== SUI3 Eukaryotic translation initiation factor 2 subunit beta, Saccharomyces cerevisiae ==

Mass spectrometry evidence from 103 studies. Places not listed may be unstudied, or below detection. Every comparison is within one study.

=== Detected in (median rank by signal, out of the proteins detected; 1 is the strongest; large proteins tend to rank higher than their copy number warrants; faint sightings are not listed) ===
cultured cells: #440 of 2800 (91 studies, middle half 340 to 640)
colonies: #580 of 2500 (1 study)
meiotic cells: #660 of 2600 (1 study)

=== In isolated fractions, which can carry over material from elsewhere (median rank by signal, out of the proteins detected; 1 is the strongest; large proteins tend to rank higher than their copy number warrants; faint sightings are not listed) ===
cultured cells, crude membranes: #140 of 3500 (1 study)
cultured cells, 78,000 g pellet: #200 of 2800 (1 study)
cultured cells, monosome fraction F1: #180 of 1000 (1 study)
cultured cells, polysome fraction F2 (disomes): #170 of 920 (1 study)
cultured cells, cytosol: #290 of 2600 (1 study)
cultured cells, 24,000 g pellet: #360 of 3400 (1 study)
cultured cells, size-exclusion fraction 6 (high molecular weight): #150 of 580 (1 study)
cultured cells, insoluble fraction: #350 of 3000 (2 studies, 250 to 440)
cultured cells, soluble fraction: #310 of 2200 (4 studies, 230 to 420)
cultured cells, size-exclusion fraction 5 (high molecular weight): #160 of 610 (1 study)
cultured cells, polysome fraction F3: #200 of 840 (1 study)
cultured cells, polysome fraction F4: #200 of 810 (1 study)
cultured cells, 12,000 g pellet: #570 of 3600 (1 study)
cultured cells, chromatin: #680 of 4000 (1 study)
cultured cells, vacuoles: #540 of 2000 (1 study)
cultured cells, nucleus: #740 of 3300 (1 study)
cultured cells, 1,000 g pellet: #830 of 3900 (1 study)
cultured cells, 6,000 g pellet: #870 of 4000 (1 study)
cultured cells, 3,000 g pellet: #930 of 3900 (1 study)
cultured cells, mitochondria: #1100 of 4100 (1 study)

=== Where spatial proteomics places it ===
cytosol: yeast cells

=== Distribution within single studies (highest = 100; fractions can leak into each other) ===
fractions of cultured cells: crude membranes 100, whole 67, ER membranes, Rtn1 immunoisolation 67, carbonate-washed membranes 23
fractions of cultured cells: 30 kDa filter retentate 100, 50 kDa filter retentate 55, 100 kDa filter retentate 18
fractions of cultured cells: 78,000 g pellet 100, cytosol 75, 24,000 g pellet 42, 12,000 g pellet 27, down to 6,000 g pellet 21

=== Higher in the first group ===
sucrose gradient fractions of formaldehyde-crosslinked cytoplasmic extracts from Saccharomyces cerevisiae BY4741 cells | 10 mM 3-AT (15 min) vs untreated, monosome fraction | 1.8-fold (n=4)
Saccharomyces cerevisiae cells | 2 h recovery vs YPE growth, wild type | 1.5-fold (n=3)

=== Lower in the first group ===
wild-type Saccharomyces cerevisiae cells grown in SCD medium | tunicamycin (4 h) vs untreated | 1.9-fold (n=4)
Saccharomyces cerevisiae chemostat cultures at dilution rate 0.2 per hour | nitrogen limitation (C/N 30) vs carbon limitation | 1.4-fold (n=2)
Saccharomyces cerevisiae chemostat cultures at dilution rate 0.2 per hour | nitrogen limitation (C/N 50) vs carbon limitation | 1.6-fold (n=2)
Saccharomyces cerevisiae cells | 42 °C for 60 min vs 25 °C, Hsf1-depleted Msn2/4-deleted cells | 2-fold (n=3)
Saccharomyces cerevisiae cells | 37 °C for 60 min vs 25 °C, Hsf1-depleted Msn2/4-deleted cells | 1.7-fold (n=3)
Saccharomyces cerevisiae cells | Hsf1 depletion with Msn2/Msn4 deletion vs wild type, at 37 °C for 60 min | 1.6-fold (n=3)

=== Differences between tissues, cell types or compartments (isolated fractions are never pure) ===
high-speed sedimentation fractions of cross-linked lysate of Saccharomyces cerevisiae cells expressing Myc-tagged Tpk3 | pellet vs supernatant fraction, unstressed | 1.6-fold lower (n=3)
Saccharomyces cerevisiae cells expressing Elo3 bait grown in SCD complete medium | Elo3-isolated ER membranes vs whole cell lysate | 2.1-fold lower (n=3)
Saccharomyces cerevisiae cells expressing Rtn1 bait grown in SCD complete medium | Rtn1-isolated ER membranes vs whole cell lysate | 2.2-fold lower (n=3)

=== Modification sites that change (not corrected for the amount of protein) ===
S112 phosphorylation (P09064): Saccharomyces cerevisiae BY4741 and GAL1-PPZ1 strain cells grown on raffinose and shifted to galactose | Ppz1 overexpression vs wild type, 240 min in galactose | 2.7-fold higher (n=4)
S112 phosphorylation (P09064): W303 Saccharomyces cerevisiae cells synchronized in G1 with alpha factor and released | nocodazole mitotic arrest (90 min) vs early S-phase (30 min) after release from G1 | 1.3-fold lower (n=3)
S112 phosphorylation (P09064): Saccharomyces cerevisiae BY4741 cells | starvation vs exponential growth | 3.9-fold higher (n=2)
S118 phosphorylation (P09064): Saccharomyces cerevisiae wild-type cells grown in synthetic dextrose complete medium | nitrogen starvation vs exponential growth, wild type | 1.6-fold higher (n=6)
S121 phosphorylation (P09064): Saccharomyces cerevisiae wild-type cells grown in synthetic dextrose complete medium | nitrogen starvation vs exponential growth, wild type | 1.9-fold higher (n=6)
S154 phosphorylation (P09064): Saccharomyces cerevisiae wild-type cells grown in synthetic dextrose complete medium | nitrogen starvation vs exponential growth, wild type | 2-fold higher (n=6)
S154 phosphorylation (P09064): Saccharomyces cerevisiae BY4741 cells | starvation vs exponential growth | 5.1-fold higher (n=2)
S3 phosphorylation (P09064): Saccharomyces cerevisiae cells grown in synthetic dextrose complete medium | rim15 deletion vs wild type, both treated with rapamycin for 1 h | 3.2-fold higher (n=3)
S3 phosphorylation (P09064): Saccharomyces cerevisiae wild-type cells grown in synthetic dextrose complete medium | nitrogen starvation vs exponential growth, wild type | 3.3-fold higher (n=6)
S40 phosphorylation (P09064): Saccharomyces cerevisiae cells grown in SD medium | 8 days of starvation vs exponential growth, both untreated | 5.1-fold higher (n=3)
S40 phosphorylation (P09064): Saccharomyces cerevisiae cells grown in SD medium | heat shock vs exponential growth, both untreated | 1.9-fold higher (n=3)
S40 phosphorylation (P09064): Saccharomyces cerevisiae wild-type cells grown in synthetic dextrose complete medium | nitrogen starvation vs exponential growth, wild type | 2-fold higher (n=6)
S40 phosphorylation (P09064): Saccharomyces cerevisiae BY4741 cells | starvation vs exponential growth | 2.3-fold higher (n=2)
S57 phosphorylation (P09064): Saccharomyces cerevisiae cells grown in synthetic dextrose complete medium | rapamycin for 1 h vs untreated, in npr1 deletion cells | 2-fold lower (n=3)
S57 phosphorylation (P09064): Saccharomyces cerevisiae wild-type cells grown in synthetic dextrose complete medium | nitrogen starvation vs exponential growth, wild type | 1.7-fold lower (n=6)
S59 phosphorylation (P09064): Saccharomyces cerevisiae wild-type cells grown in synthetic dextrose complete medium | nitrogen starvation vs exponential growth, wild type | 1.6-fold lower (n=6)
S80 phosphorylation (P09064): Saccharomyces cerevisiae cells grown in synthetic dextrose complete medium | rim15 deletion vs wild type, both treated with rapamycin for 1 h | 6.4-fold higher (n=3)
S80 phosphorylation (P09064): Saccharomyces cerevisiae cells grown in synthetic dextrose complete medium | rapamycin for 1 h vs untreated, in npr1 deletion cells | 3.5-fold higher (n=3)
S80 phosphorylation (P09064): Saccharomyces cerevisiae wild-type cells grown in synthetic dextrose complete medium | nitrogen starvation vs exponential growth, wild type | 17-fold higher (n=6)
S91 phosphorylation (P09064): Saccharomyces cerevisiae wild-type cells grown in synthetic dextrose complete medium | nitrogen starvation vs exponential growth, wild type | 2.1-fold lower (n=6)
S92 phosphorylation (P09064): Saccharomyces cerevisiae cells grown in SD medium | 8 days of starvation vs exponential growth, both untreated | 20-fold higher (n=3)
S92 phosphorylation (P09064): Saccharomyces cerevisiae wild-type cells grown in synthetic dextrose complete medium | nitrogen starvation vs exponential growth, wild type | 1.6-fold higher (n=6)
S92 phosphorylation (P09064): Saccharomyces cerevisiae BY4741 cells | starvation vs exponential growth | 19-fold higher (n=2)
T116 phosphorylation (P09064): Saccharomyces cerevisiae BY4741 and GAL1-PPZ1 strain cells grown on raffinose and shifted to galactose | Ppz1 overexpression vs wild type, 240 min in galactose | 2.5-fold higher (n=4)
T116 phosphorylation (P09064): Saccharomyces cerevisiae BY4741 cells | starvation vs exponential growth | 4.4-fold higher (n=2)
T69 phosphorylation (P09064): Saccharomyces cerevisiae wild-type cells grown in synthetic dextrose complete medium | nitrogen starvation vs exponential growth, wild type | 4.5-fold higher (n=6)